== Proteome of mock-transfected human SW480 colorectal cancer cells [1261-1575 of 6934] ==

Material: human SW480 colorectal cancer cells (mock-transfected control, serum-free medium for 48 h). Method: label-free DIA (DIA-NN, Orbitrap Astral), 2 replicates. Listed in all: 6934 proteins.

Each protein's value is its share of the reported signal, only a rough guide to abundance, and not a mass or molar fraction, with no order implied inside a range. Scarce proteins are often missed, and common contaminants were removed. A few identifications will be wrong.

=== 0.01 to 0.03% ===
- ACACA, Acetyl-CoA carboxylase 1
- ACIN1, Apoptotic chromatin condensation inducer in the nucleus
- ACOT1, Acyl-coenzyme A thioesterase 1
- ACSL1, Long-chain-fatty-acid--CoA ligase 1
- ACY1, Aminoacylase-1
- ADI1, Acireductone dioxygenase
- ADK, Adenosine kinase
- AGK, Acylglycerol kinase, mitochondrial
- ALDH1B1, Aldehyde dehydrogenase X, mitochondrial
- AMPD3, AMP deaminase 3
- ANXA1, Annexin A1
- AP1G1, AP-1 complex subunit gamma-1
- AP1M1, AP-1 complex subunit mu-1
- APIP, Methylthioribulose-1-phosphate dehydratase
- ARG2, Arginase-2, mitochondrial
- ARHGAP1, Rho GTPase-activating protein 1
- ARL2, ADP-ribosylation factor-like protein 2
- ATP6AP1, V-type proton ATPase subunit S1
- ATP6V1H, V-type proton ATPase subunit H
- B2M, Beta-2-microglobulin
- BCAP29, B-cell receptor-associated protein 29
- BCL2L1, Bcl-2-like protein 1
- BOLA2, BolA-like protein 2
- BOP1, Ribosome biogenesis protein BOP1
- CAB39, Calcium-binding protein 39
- CCAR1, Cell division cycle and apoptosis regulator protein 1
- CCDC47, PAT complex subunit CCDC47
- CCNA2, Cyclin-A2
- CCNB1, G2/mitotic-specific cyclin-B1
- CD59, CD59 glycoprotein
- CD63, CD63 antigen
- CDK11B, Cyclin-dependent kinase 11B
- CDV3, Protein CDV3 homolog
- CEBPZ, CCAAT/enhancer-binding protein zeta
- CELF1, CUGBP Elav-like family member 1
- CFAP20, Cilia- and flagella-associated protein 20
- CHERP, Calcium homeostasis endoplasmic reticulum protein
- CHLSN, Protein cholesin
- CIAO1, Probable cytosolic iron-sulfur protein assembly protein CIAO1
- CIAPIN1, Anamorsin
- CLINT1, Clathrin interactor 1
- CLUH, Clustered mitochondria protein homolog
- COLGALT1, Procollagen galactosyltransferase 1
- CORO1B, Coronin-1B
- CRK, Adapter molecule crk
- CRKL, Crk-like protein
- CSDE1, Cold shock domain-containing protein E1
- CST7, Cystatin-F
- CSTF1, Cleavage stimulation factor subunit 1
- CTBP1, C-terminal-binding protein 1
- CTSZ, Cathepsin Z
- CTTN, Src substrate cortactin
- CYBA, Cytochrome b-245 light chain
- CYRIB, CYFIP-related Rac1 interactor B
- DAD1, Dolichyl-diphosphooligosaccharide--protein glycosyltransferase subunit DAD1
- DAP3, Small ribosomal subunit protein mS29
- DARS2, Aspartate--tRNA ligase, mitochondrial
- DCTD, Deoxycytidylate deaminase
- DDX42, ATP-dependent RNA helicase DDX42
- DHRS2, Dehydrogenase/reductase SDR family member 2, mitochondrial
- DNAJC19, Mitochondrial import inner membrane translocase subunit TIM14
- DNMT1, DNA (cytosine-5)-methyltransferase 1
- DNPEP, Aspartyl aminopeptidase
- DUS3L, tRNA-dihydrouridine(47) synthase [NAD(P)(+)]-like
- EBNA1BP2, Probable rRNA-processing protein EBP2
- ECPAS, Proteasome adapter and scaffold protein ECM29
- EDC3, Enhancer of mRNA-decapping protein 3
- EFHD2, EF-hand domain-containing protein D2
- EIF2B4, Translation initiation factor eIF2B subunit delta
- EIF2B5, Translation initiation factor eIF2B subunit epsilon
- EIF4A2, Eukaryotic initiation factor 4A-II
- EMC6, ER membrane protein complex subunit 6
- EMG1, Ribosomal RNA small subunit methyltransferase NEP1
- EML4, Echinoderm microtubule-associated protein-like 4
- ENAH, Protein enabled homolog
- EPHA2, Ephrin type-A receptor 2
- EXOSC5, Exosome complex component RRP46
- EXOSC6, Exosome complex component MTR3
- FABP3, Fatty acid-binding protein, heart
- FAF2, FAS-associated factor 2
- FAHD2A, Oxaloacetate tautomerase FAHD2A, mitochondrial
- FMR1, Fragile X messenger ribonucleoprotein 1
- FN3KRP, Ketosamine-3-kinase
- FOXK1, Forkhead box protein K1
- FUS, RNA-binding protein FUS
- FXR1, RNA-binding protein FXR1
- G3BP2, Ras GTPase-activating protein-binding protein 2
- GALNT3, Polypeptide N-acetylgalactosaminyltransferase 3
- GAPVD1, GTPase-activating protein and VPS9 domain-containing protein 1
- GAR1, H/ACA ribonucleoprotein complex subunit 1
- GEMIN5, Gem-associated protein 5
- GGT3P/GGT1, Putative glutathione hydrolase 3 proenzyme
- GIGYF2, GRB10-interacting GYF protein 2
- GLO1, Lactoylglutathione lyase
- GMDS, GDP-mannose 4,6 dehydratase
- GNL1, Guanine nucleotide-binding protein-like 1
- GPD2, Glycerol-3-phosphate dehydrogenase, mitochondrial
- GPKOW, G-patch domain and KOW motifs-containing protein
- GRK6, G protein-coupled receptor kinase 6
- GSTK1, Glutathione S-transferase kappa 1
- GTF2F2, General transcription factor IIF subunit 2
- GYG1, Glycogenin-1
- H2BC11/H2BC17/H2BC3/…, Histone H2B type 1-J
- HACD3, Very-long-chain (3R)-3-hydroxyacyl-CoA dehydratase 3
- HDAC2, Histone deacetylase 2
- HELLS, Lymphoid-specific helicase
- HEXA, Beta-hexosaminidase subunit alpha
- HIP1R, Huntingtin-interacting protein 1-related protein
- HMGN1, Non-histone chromosomal protein HMG-14
- HP1BP3, Heterochromatin protein 1-binding protein 3
- HSDL2, Hydroxysteroid dehydrogenase-like protein 2
- HTATSF1, 17S U2 SnRNP complex component HTATSF1
- IDE, Insulin-degrading enzyme
- IFRD1, Interferon-related developmental regulator 1
- IGF2R, Cation-independent mannose-6-phosphate receptor
- IK, Protein Red
- IMPDH1, Inosine-5'-monophosphate dehydrogenase 1
- IQGAP2, Ras GTPase-activating-like protein IQGAP2
- IRF3, Interferon regulatory factor 3
- ITGB4, Integrin beta-4
- KDM5C, Lysine-specific demethylase 5C
- KNTC1, Kinetochore-associated protein 1
- KPNA1, Importin subunit alpha-5
- KRR1, KRR1 small subunit processome component homolog
- KTN1, Kinectin
- LAD1, Ladinin-1
- LAP3, Cytosol aminopeptidase
- LAS1L, Ribosomal biogenesis protein LAS1L
- LBR, Delta(14)-sterol reductase LBR
- LGALS1, Galectin-1
- LGALS3, Galectin-3
- LMAN1, Protein ERGIC-53
- LNPEP, Leucyl-cystinyl aminopeptidase
- LRRC40, Leucine-rich repeat-containing protein 40
- LUC7L3, Luc7-like protein 3
- LYAR, Cell growth-regulating nucleolar protein
- M6PR, Cation-dependent mannose-6-phosphate receptor
- MAP7D2, MAP7 domain-containing protein 2
- MAPK14, Mitogen-activated protein kinase 14
- MBOAT7, Membrane-bound acylglycerophosphatidylinositol O-acyltransferase MBOAT7
- MCCC2, Methylcrotonoyl-CoA carboxylase beta chain, mitochondrial
- ME1, NADP-dependent malic enzyme
- MESD, LRP chaperone MESD
- MICOS13, MICOS complex subunit MIC13
- MORC3, MORC family CW-type zinc finger protein 3
- MPI, Mannose-6-phosphate isomerase
- MRPL17, Large ribosomal subunit protein bL17m
- MRPL34, Large ribosomal subunit protein bL34m
- MRPL37, Large ribosomal subunit protein mL37
- MRPL58, Large ribosomal subunit protein mL62
- MRPS16, Small ribosomal subunit protein bS16m
- MRPS23, Small ribosomal subunit protein mS23
- MRPS28, Small ribosomal subunit protein bS1m
- MSI2, RNA-binding protein Musashi homolog 2
- MTX1, Metaxin-1
- NAP1L1, Nucleosome assembly protein 1-like 1
- NAPG, Gamma-soluble NSF attachment protein
- NAPRT, Nicotinate phosphoribosyltransferase
- NCAPG, Condensin complex subunit 3
- NCAPH, Condensin complex subunit 2
- NCKAP1, Nck-associated protein 1
- NCOA5, Nuclear receptor coactivator 5
- NDRG3, Protein NDRG3
- NDUFA13, NADH dehydrogenase [ubiquinone] 1 alpha subcomplex subunit 13
- NDUFA4, Cytochrome c oxidase subunit NDUFA4
- NDUFA8, NADH dehydrogenase [ubiquinone] 1 alpha subcomplex subunit 8
- NDUFB5, NADH dehydrogenase [ubiquinone] 1 beta subcomplex subunit 5, mitochondrial
- NDUFB9, NADH dehydrogenase [ubiquinone] 1 beta subcomplex subunit 9
- NDUFC2, NADH dehydrogenase [ubiquinone] 1 subunit C2
- NEK9, Serine/threonine-protein kinase Nek9
- NMT1, Glycylpeptide N-tetradecanoyltransferase 1
- NNT, NAD(P) transhydrogenase, mitochondrial
- NOB1, RNA-binding protein NOB1
- NOMO1, BOS complex subunit NOMO1
- NOP16, Nucleolar protein 16
- NOSIP, Nitric oxide synthase-interacting protein
- NSF, Vesicle-fusing ATPase
- NUDCD1, NudC domain-containing protein 1
- NUDT4, Diphosphoinositol polyphosphate phosphohydrolase 2
- NUP160, Nuclear pore complex protein Nup160
- NUP37, Nucleoporin Nup37
- NUTF2, Nuclear transport factor 2
- OCIAD1, OCIA domain-containing protein 1
- OGFR, Opioid growth factor receptor
- OSBP, Oxysterol-binding protein 1
- OXCT1, Succinyl-CoA:3-ketoacid coenzyme A transferase 1, mitochondrial
- PAFAH1B2, Platelet-activating factor acetylhydrolase IB subunit alpha2
- PALS2, Protein PALS2
- PBK, Lymphokine-activated killer T-cell-originated protein kinase
- PCMT1, Protein-L-isoaspartate(D-aspartate) O-methyltransferase
- PDCL3, Phosducin-like protein 3
- PDE12, 2',5'-phosphodiesterase 12
- PFKFB2, 6-phosphofructo-2-kinase/fructose-2,6-bisphosphatase 2
- PFKL, ATP-dependent 6-phosphofructokinase, liver type
- PFKP, ATP-dependent 6-phosphofructokinase, platelet type
- PGM3, Phosphoacetylglucosamine mutase
- PGRMC1, Membrane-associated progesterone receptor component 1
- PKP3, Plakophilin-3
- PLS3, Plastin-3
- POLR2B, DNA-directed RNA polymerase II subunit RPB2
- POLR2H, DNA-directed RNA polymerases I, II, and III subunit RPABC3
- PPIH, Peptidyl-prolyl cis-trans isomerase H
- PPIL4, Peptidyl-prolyl cis-trans isomerase-like 4
- PPP1CC, Serine/threonine-protein phosphatase PP1-gamma catalytic subunit
- PPP1R7, Protein phosphatase 1 regulatory subunit 7
- PPP2R5D, Serine/threonine-protein phosphatase 2A 56 kDa regulatory subunit delta isoform
- PPP6C, Serine/threonine-protein phosphatase 6 catalytic subunit
- PREP, Prolyl endopeptidase
- PRKAR1A, cAMP-dependent protein kinase type I-alpha regulatory subunit
- PRPF4, U4/U6 small nuclear ribonucleoprotein Prp4
- PRRC1, Protein PRRC1
- PRRC2C, Protein PRRC2C
- PSMD9, 26S proteasome non-ATPase regulatory subunit 9
- PSPC1, Paraspeckle component 1
- PTGR1, Prostaglandin reductase 1
- PTPN11, Tyrosine-protein phosphatase non-receptor type 11
- PTPN2, Tyrosine-protein phosphatase non-receptor type 2
- PYCR1, Pyrroline-5-carboxylate reductase 1, mitochondrial
- PYCR2, Pyrroline-5-carboxylate reductase 2
- QNG1, Queuosine 5'-phosphate N-glycosylase/hydrolase
- RAB18, Ras-related protein Rab-18
- RAB25, Ras-related protein Rab-25
- RAB35, Ras-related protein Rab-35
- RAB8A, Ras-related protein Rab-8A
- RAD23A, UV excision repair protein RAD23 homolog A
- RAP2B, Ras-related protein Rap-2b
- RBM10, RNA-binding protein 10
- RBM25, RNA-binding protein 25
- RBM3, RNA-binding protein 3
- RBM41, RNA-binding protein 41
- RBMX, RNA-binding motif protein, X chromosome
- RDH11, Retinol dehydrogenase 11
- REEP5, Receptor expression-enhancing protein 5
- RIOK1, Serine/threonine-protein kinase RIO1
- RLBP1, Retinaldehyde-binding protein 1
- RNPEP, Aminopeptidase B
- RO60, RNA-binding protein RO60
- ROCK2, Rho-associated protein kinase 2
- RPS23, Small ribosomal subunit protein uS12
- RRP9, U3 small nucleolar RNA-interacting protein 2
- RRS1, Ribosome biogenesis regulatory protein homolog
- SAMHD1, Deoxynucleoside triphosphate triphosphohydrolase SAMHD1
- SART3, Spliceosome associated factor 3, U4/U6 recycling protein
- SCAF4, SR-related and CTD-associated factor 4
- SEC13, Protein SEC13 homolog
- SEC23B, Protein transport protein Sec23B
- SEC24C, Protein transport protein Sec24C
- SEC31A, Protein transport protein Sec31A
- SH3BGRL3, SH3 domain-binding glutamic acid-rich-like protein 3
- SLC16A1, Monocarboxylate transporter 1
- SLC25A10, Mitochondrial dicarboxylate carrier
- SLC25A4, ADP/ATP translocase 1
- SLC38A5, Sodium-coupled neutral amino acid transporter 5
- SMARCA4, SWI/SNF-related matrix-associated actin-dependent regulator of chromatin subfamily A member 4
- SMC1A, Structural maintenance of chromosomes protein 1A
- SMU1, WD40 repeat-containing protein SMU1
- SNX5, Sorting nexin-5
- SPCS2, Signal peptidase complex subunit 2
- SPTLC1, Serine palmitoyltransferase 1
- SRP54, Signal recognition particle subunit SRP54
- SRRM1, Serine/arginine repetitive matrix protein 1
- SRSF9, Serine/arginine-rich splicing factor 9
- STARD9, StAR-related lipid transfer protein 9
- STAU1, Double-stranded RNA-binding protein Staufen homolog 1
- STT3B, Dolichyl-diphosphooligosaccharide--protein glycosyltransferase subunit STT3B
- SWAP70, Switch-associated protein 70
- SYMPK, Symplekin
- SYNGR2, Synaptogyrin-2
- TACSTD2, Tumor-associated calcium signal transducer 2
- TANGO2, Transport and Golgi organization protein 2 homolog
- TBC1D15, TBC1 domain family member 15
- THEM6, Protein THEM6
- THOC2, THO complex subunit 2
- TIMM50, Mitochondrial import inner membrane translocase subunit TIM50
- TIPRL, TIP41-like protein
- TJP2, Tight junction protein 2
- TK1, Thymidine kinase, cytosolic
- TLE3, Transducin-like enhancer protein 3
- TM9SF4, Transmembrane 9 superfamily member 4
- TMA16, Translation machinery-associated protein 16
- TMEM106B, Transmembrane protein 106B
- TMEM87A, Transmembrane protein 87A
- TMT1B, Thiol S-methyltransferase TMT1B
- TOLLIP, Toll-interacting protein
- TOR3A, Torsin-3A
- TPX2, Targeting protein for Xklp2
- TSNAX, Translin-associated protein X
- TST, Thiosulfate sulfurtransferase
- TUBB3, Tubulin beta-3 chain
- TUBG1, Tubulin gamma-1 chain
- TWF2, Twinfilin-2
- TXLNG, Gamma-taxilin
- TXNDC17, Thioredoxin domain-containing protein 17
- U2SURP, U2 snRNP-associated SURP motif-containing protein
- UBE3A, Ubiquitin-protein ligase E3A
- UBLCP1, Ubiquitin-like domain-containing CTD phosphatase 1
- UCHL5, Ubiquitin carboxyl-terminal hydrolase isozyme L5
- UCK2, Uridine-cytidine kinase 2
- UGGT1, UDP-glucose:glycoprotein glucosyltransferase 1
- UHRF1, E3 ubiquitin-protein ligase UHRF1
- UQCRQ, Cytochrome b-c1 complex subunit 8
- USO1, General vesicular transport factor p115
- USP10, Ubiquitin carboxyl-terminal hydrolase 10
- USP11, Ubiquitin carboxyl-terminal hydrolase 11
- USP7, Ubiquitin carboxyl-terminal hydrolase 7
- USP9X, Ubiquitin carboxyl-terminal hydrolase 9X
- VAMP8, Vesicle-associated membrane protein 8
- VARS1, Valine--tRNA ligase
- WASH3P/WASH2P, Putative WAS protein family homolog 3
- WBP11, WW domain-binding protein 11
- WDR18, WD repeat-containing protein 18
- WDR43, WD repeat-containing protein 43
- XPOT, Exportin-T
- YAP1, Transcriptional coactivator YAP1
- YARS2, Tyrosine--tRNA ligase, mitochondrial